SAOUHSC_00652 Iron compound ABC transporter, ATP-binding protein, Staphylococcus aureus

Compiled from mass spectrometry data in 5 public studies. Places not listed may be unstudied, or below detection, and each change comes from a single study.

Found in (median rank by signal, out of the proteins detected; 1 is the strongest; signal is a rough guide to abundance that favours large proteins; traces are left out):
cultured cells: #950 of 1500 (5 studies, 490 to 1100)

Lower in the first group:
A549 cell infection environment vs TSB medium, in ciprofloxacin-resistant Staphylococcus aureus (strain NCTC 8325 background): 3x (n=3)
A549 cell infection environment vs TSB medium, in ciprofloxacin-sensitive Staphylococcus aureus (strain NCTC 8325 background): 2.2x (n=3)